THAP12, 52 kDa repressor of the inhibitor of the protein kinase, Homo sapiens

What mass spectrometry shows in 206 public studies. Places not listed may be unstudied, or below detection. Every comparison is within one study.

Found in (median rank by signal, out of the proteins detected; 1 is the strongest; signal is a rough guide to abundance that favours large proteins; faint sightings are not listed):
GAMG cells | rank 1800 of 6600 (1 study)
A549-ACE2 cells (Homo sapiens with Severe acute respiratory syndrome coronavirus 2) | rank 1900 of 6300 (1 study)
A549-ACE2 cells | rank 2000 of 6300 (1 study)
giant cell tumor of bone cells | rank 2200 of 7000 (1 study)
MelJuso cells | rank 1600 of 3400 (1 study)
mammary epithelial and breast cancer cell lines | rank 1800 of 4300 (1 study)
BLM cells | rank 2500 of 7700 (1 study)
NCI-H660 cells | rank 2800 of 9500 (1 study)
D283 Med cells | rank 3100 of 9600 (1 study)
KBM-7 cells | rank 2800 of 7500 (1 study)
SK-MEL-147 cells | rank 2900 of 8000 (1 study)
Caco-2 cells | rank 2800 of 7100 (2 studies, 490 to 5100)
PC-3 cells | rank 2800 of 7100 (2 studies, 1500 to 4100)
osteoblasts | rank 2900 of 7100 (1 study)
OCI-Ly1 cells | rank 3100 of 7900 (1 study)
NCI-H1975 cells | rank 3100 of 7900 (1 study)
OV81.2 cells | rank 3000 of 7200 (1 study)
NCI-H929 cells | rank 3300 of 8500 (1 study)
JJN-3 cells | rank 3400 of 8400 (1 study)
embryonic stem cells | rank 3500 of 9000 (3 studies, 2900 to 4500)
HMC3 cells | rank 3400 of 8200 (1 study)
NALM-6 cells | rank 3400 of 8100 (1 study)
HEK293T cells (Homo sapiens with Severe acute respiratory syndrome coronavirus 2) | rank 2800 of 5200 (1 study)
MDA-MB-231-LM2 cells | rank 2900 of 5600 (1 study)
A549 cells (Homo sapiens with Human adenovirus C serotype 5) | rank 2900 of 5600 (1 study)
MAST109 cells | rank 3600 of 8700 (1 study)
MM.1S cells | rank 3500 of 7600 (2 studies, 2800 to 4100)
GP2d cells | rank 3100 of 6200 (1 study)
U2OS cells | rank 3500 of 7600 (7 studies, 2200 to 6100)
osteosarcoma cells | rank 3400 of 7100 (1 study)
RKO cells | rank 3100 of 5900 (3 studies, 3000 to 3800)
Mast97 cells | rank 3800 of 8700 (1 study)
LPS141 cells | rank 3700 of 8200 (1 study)
T-ALL cells | rank 3500 of 7500 (1 study)
KCNR cells | rank 3800 of 8700 (1 study)
SK-BR-3 cells | rank 3100 of 5600 (1 study)
bone marrow mesenchymal stem cells | rank 3500 of 7100 (1 study)
A431 cells | rank 3700 of 8000 (2 studies)
K562 cells | rank 3600 of 7300 (10 studies, middle half 3100 to 3900)
OVCAR-3 cells | rank 3900 of 8700 (2 studies, 1800 to 6100)
cancer cell lines | rank 3600 of 6900 (2 studies, 2800 to 4300)
IMR-90 cells | rank 3700 of 7500 (1 study)
mammary xenograft tumor (Homo sapiens with Mus musculus) | rank 3900 of 8100 (1 study)
KM12 cells | rank 3600 of 6700 (1 study)
A549 cells (Homo sapiens with Influenza A virus) | rank 4100 of 8800 (2 studies, 3700 to 4500)
OV231 cells | rank 3700 of 7200 (1 study)
NCI-H2030 cells | rank 3900 of 7900 (1 study)
MCF-7 cells | rank 3900 of 7800 (9 studies, middle half 3600 to 4300)
PSN1 cells | rank 4200 of 8900 (1 study)
U937 cells | rank 3800 of 7300 (1 study)
HEK293T cells | rank 3900 of 7700 (12 studies, middle half 3300 to 5300)
T47D cells | rank 3400 of 5600 (1 study)
SUM159PT cells | rank 3600 of 6400 (3 studies, 3100 to 4000)
PNT1A cells | rank 3300 of 5300 (1 study)
iPSC-derived neurons | rank 4100 of 8100 (3 studies, 3000 to 5600)
RC-K8 cells | rank 4000 of 7800 (1 study)
MDA-MB-231 cells | rank 4400 of 9300 (5 studies, 3400 to 6400)
SNU-C5 cells (Homo sapiens with Escherichia coli) | rank 4400 of 9100 (1 study)
skin tumor | rank 3700 of 6500 (1 study)
MDA-MB-468 cells | rank 4200 of 8200 (2 studies, 3100 to 5300)
hESC-derived organoids | rank 3900 of 7200 (1 study)
lymphoma cell lines | rank 4500 of 9100 (1 study)
A2780 cells | rank 4000 of 7300 (1 study)
MEL202 R625G-DEG cells | rank 4200 of 7900 (1 study)
induced pluripotent stem cells | rank 4200 of 7900 (6 studies, 3700 to 5000)
SNU-C5 cells | rank 4200 of 8000 (1 study)
LNCaP cells | rank 4500 of 8800 (1 study)
colon cancer cells | rank 3700 of 6100 (1 study)
cervical squamous cell carcinoma cells | rank 3800 of 6300 (1 study)
BT-474 cells | rank 3700 of 6100 (3 studies, 3200 to 5200)
HT-1080 cells | rank 4400 of 8500 (2 studies)
1321N1 cells | rank 5000 of 11000 (1 study)
Jurkat cells | rank 4100 of 7500 (9 studies, middle half 3000 to 4300)
SH-SY5Y cells | rank 4600 of 9000 (6 studies, 2800 to 5700)
A673 cells | rank 3900 of 6300 (1 study)
HCT116 cells | rank 4300 of 7800 (9 studies, middle half 3600 to 5000)
KM12L4a cells | rank 3700 of 5600 (1 study)
LS180 cells | rank 5100 of 11000 (1 study)
JeKo-1 cells | rank 3700 of 5500 (1 study)
THP-1 macrophages | rank 4100 of 7100 (1 study)
SK-MEL-2 cells | rank 4400 of 8000 (1 study)
THP-1 macrophages (Homo sapiens with Vaccinia virus) | rank 4200 of 7200 (1 study)
Flp-In 293 cells | rank 4300 of 7700 (1 study)
foreskin fibroblasts | rank 4700 of 9000 (1 study)
KYSE-270 cells | rank 4500 of 8300 (1 study)
Ramos cells | rank 4100 of 6700 (2 studies, 3700 to 4500)
pancreatic cancer cells | rank 4200 of 7000 (2 studies, 3900 to 4500)
fibroblasts (Homo sapiens with Human betaherpesvirus 5) | rank 4200 of 6900 (1 study)
VCaP cells | rank 4300 of 7100 (1 study)
HEK293 cells | rank 4600 of 7900 (14 studies, middle half 3500 to 5000)
PANC-1 cells | rank 4700 of 8200 (2 studies, 4000 to 5400)
mobilized peripheral blood CD34+ cells | rank 4700 of 8300 (1 study)
MIA PaCa-2 cells | rank 4600 of 7800 (2 studies, 3700 to 5500)
A375 cells | rank 4300 of 6800 (5 studies, 1600 to 5400)
MEG-01 cells | rank 4500 of 7400 (1 study)
T-REx-293 cells | rank 4900 of 8900 (1 study)
H441 cells | rank 4600 of 7700 (2 studies, 4400 to 4800)
SW620 cells | rank 4200 of 6500 (1 study)
embryoid bodies | rank 5200 of 9500 (1 study)
Ishikawa cells | rank 4400 of 6800 (1 study)
A549 cells | rank 4700 of 7900 (9 studies, middle half 3500 to 5100)
N/TERT-1 keratinocytes | rank 4400 of 6900 (1 study)
bone marrow plasma cells | rank 4100 of 5900 (1 study)
OVCAR-8 cells | rank 4400 of 6600 (1 study)
HepG2 cells | rank 4900 of 8500 (3 studies, 4200 to 6600)
PEO1 cells | rank 4300 of 6300 (1 study)
ovarian tumor | rank 4300 of 6400 (1 study)
colorectal cancer organoids | rank 4300 of 6400 (1 study)
lentoid bodies | rank 5100 of 8700 (1 study)
NCI-H1568 cells | rank 4600 of 7200 (1 study)
SU.86.86 cells | rank 4800 of 7900 (1 study)
CD34+ hematopoietic stem/progenitor cells | rank 4600 of 7000 (1 study)
SW480 cells | rank 5200 of 8800 (2 studies, 5100 to 5300)
leukemic stem/progenitor cells | rank 4900 of 7800 (1 study)
iPSC-derived cardiomyocytes | rank 5800 of 11000 (1 study)
SEM cells | rank 5000 of 8100 (1 study)
cultured breast cell line | rank 4700 of 6900 (1 study)
HaCaT cells (Homo sapiens with Human alphaherpesvirus 1) | rank 4600 of 6600 (1 study)
SK-MEL-28 cells | rank 5800 of 11000 (1 study)
SK-N-BE(2) cells | rank 4900 of 7600 (1 study)
TT cells | rank 5100 of 8100 (1 study)
Huh7 cells | rank 4900 of 7400 (3 studies, 4800 to 5200)
gastric cancer cell lines | rank 4900 of 7500 (1 study)
LP-1 cells | rank 5200 of 8100 (1 study)
iPSC-derived macrophages | rank 5500 of 9100 (1 study)
OPM-2 cells | rank 5200 of 8100 (1 study)
HAP1 cells | rank 5000 of 7600 (5 studies, 3500 to 6000)
DAOY cells | rank 4900 of 7000 (1 study)
HFFF-TERT fibroblasts (Homo sapiens with Vaccinia virus) | rank 5000 of 7200 (1 study)
HT-29 cells | rank 5400 of 8300 (4 studies, 2600 to 5800)
1BR3-hTERT cells | rank 5100 of 7400 (1 study)
Merkel cell carcinoma xenograft tumor (Homo sapiens with Mus musculus) | rank 6200 of 11000 (1 study)
Caco-2 cells (Homo sapiens with Severe acute respiratory syndrome coronavirus 2) | rank 5100 of 7400 (1 study)
HFFF-TERT fibroblasts (Homo sapiens with Human betaherpesvirus 5) | rank 5300 of 7800 (1 study)
Calu-3 cells (Homo sapiens with Severe acute respiratory syndrome coronavirus 2) | rank 5200 of 7400 (1 study)
trophectoderm-like cells | rank 5600 of 8600 (1 study)
Flp-In T-REx 293 cells | rank 5500 of 8300 (1 study)
HMy2.C1R cells | rank 5400 of 7700 (1 study)
iPSC-derived neural cells | rank 5600 of 8300 (1 study)
SW1463 cells | rank 5700 of 8600 (1 study)
endothelial colony forming cells | rank 5700 of 8300 (1 study)
prostate cancer cells | rank 6200 of 9600 (1 study)

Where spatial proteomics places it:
nucleus | NCI-H1568 cells, NCI-H1975 cells, NCI-H727 cells, Flp-In 293 cells, HEK293 cells

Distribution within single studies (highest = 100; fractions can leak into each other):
U2OS cells 100, HCT116 cells 98, HEK293T cells 76, RPE1 cells 41
Jurkat cells 100, BLM cells 86, SK-MEL-147 cells 66, MCF7 cells 63, down to SK-MEL-2 cells 29
fractions of neural stem cells: cytosol 100, whole 90, nucleus 46

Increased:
human acute myeloid leukaemia cells; TGS1 knockdown vs control shRNA: 1.8x (n=3)
human induced pluripotent stem cells 201B7 vs human dermal fibroblasts HDF1388 in culture; iPSC 201B7 vs parental dermal fibroblasts: 2.8x (n=3)
immortalized human KM155C25 skeletal muscle satellite cells; differentiation day 1 (24 h) vs proliferating myoblasts (day -1): 1.3x (n=3)
early-stage non-small cell lung cancer tumours; large cell neuroendocrine carcinoma vs adenocarcinoma: 1.7x (n=10)
human MCF10A cells; TGF-β1 (10 days) vs untreated: 1.3x (n=2)
human MCF-7 breast cancer cells FACS-sorted from 3D spheroids; co-culture with neural progenitor cells vs spheroids alone: 1.4x (n=4)
human PaTu-8988T pancreatic cancer cells; 5 uM brequinar (24 h) vs DMSO: 1.3x (n=3)

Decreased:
human A1847 ovarian cancer cells; thalidomide-degrader-resistant vs parental: 1.6x (n=4)
primary B cells isolated from human peripheral blood and cultured; EBV infection (4 days) vs uninfected: 1.7x (n=3)
primary B cells isolated from human peripheral blood and cultured; EBV infection (7 days) vs uninfected: 1.8x (n=3)
primary B cells isolated from human peripheral blood and cultured; EBV infection (14 days) vs uninfected: 2x (n=3)
primary B cells isolated from human peripheral blood and cultured; EBV infection (28 days) vs uninfected: 2.3x (n=3)
human BT-549 breast cancer cells vs human MCF-10A breast epithelial cells; BT-549 triple-negative breast cancer cells vs non-tumorigenic MCF-10A cells: 3.1x (n=9)
human HCC827 lung adenocarcinoma cells; gefitinib-resistant HCC827/GR vs parental HCC827: 3.1x (n=3)
H9 human embryonic stem cells differentiating into induced neurons by NGN2 induction; day 12 vs day 0 of neuronal differentiation: 1.3x (n=2)
human iPSC-derived endothelial cells vs human induced pluripotent stem cells; iPSC-derived endothelial cells (day 21) vs undifferentiated iPSCs: 2.3x (n=3)
human KOLF2.1J iPSCs differentiated into neurons in culture; day 28 of neuronal differentiation vs undifferentiated iPSCs: 2.1x (n=5)
human MDA-MB-231 breast cancer cells vs human MCF-10A breast epithelial cells; MDA-MB-231 triple-negative breast cancer cells vs non-tumorigenic MCF-10A cells: 3.9x (n=9)
human PC-3 prostate cancer cells; β-boswellic acid (50 µM, 48 h) vs untreated: 1.7x (n=3)
human ReNcell neural stem cells differentiated into neurons; day 8 vs day 0 of neuronal induction, 2D culture: 1.4x (n=2)
human ReNcell neural stem cells differentiated into neurons; day 18 vs day 0 of neuronal induction, 2D culture: 1.8x (n=2)
human SH-SY5Y neuroblastoma cells; FT671 vs DMSO, undifferentiated: 9.1x (n=3)
human SH-SY5Y neuroblastoma cells; differentiation for 10 days vs undifferentiated, wild type: 1.6x (n=3)
human SKOV3-IP1 ovarian cancer cells; 500 nM decitabine vs untreated: quantified only in control (n=3)
human U2OS osteosarcoma cells; Nutlin-3a (24 h) vs DMSO, in parental cells: 1.7x (n=10)

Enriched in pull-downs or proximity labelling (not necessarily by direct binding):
biotinylated DNA pull-downs from nuclear extracts of human glioblastoma stem cells; IQGAP3 promoter region 1 DNA pull-down vs control pull-down: 5.7x (n=2)
biotinylated DNA pull-downs from nuclear extracts of human glioblastoma stem cells; IQGAP3 promoter region 2 DNA pull-down vs control pull-down: 6.9x (n=2)
pull-downs with recombinant AMP-Rlig1 from lysates of human HEK293 Rlig1-knockout cells vs pull-downs with beads alone from lysates of human HEK293 Rlig1-knockout cells; AMP-Rlig1 pull-down vs bead control, menadione-treated cells: 100x (n=3)
pull-downs with recombinant K57A-Rlig1 from lysates of human HEK293 Rlig1-knockout cells vs pull-downs with beads alone from lysates of human HEK293 Rlig1-knockout cells; K57A-Rlig1 pull-down vs bead control, menadione-treated cells: 59x (n=3)
anti-FLAG pull-downs from human HEK293T cells transfected with N-terminal Strep-Flag-tagged constructs; CEP70 CC1-2 fragment pull-down vs RAF1 control pull-down: quantified only in CEP70 CC1-2 (n=6)
anti-GFP pull-downs from human HEK293T cells; GFP-ZNF574 pull-down vs GFP alone: quantified only in ZNF574-GFP (n=3)
DNA-bait pull-downs from extracts of human acute leukemia cells; wild-type promoter bait vs mutated promoter bait: quantified only in promoter wild-type (n=4)

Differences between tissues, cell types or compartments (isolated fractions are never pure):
Homo sapiens CD4+ T cells; nucleus vs cytosol, resting cells: 2.5x higher (n=3)
Homo sapiens; HT-29 cells vs iPSCs: 1.6x higher (n=3)
human neural stem cells; nucleus vs whole cell input: 2x lower (n=4)
human neural stem cells; nucleus vs cytosol: 2.1x lower (n=4)
Homo sapiens; RKO cells vs iPSCs: 1.3x higher (n=3)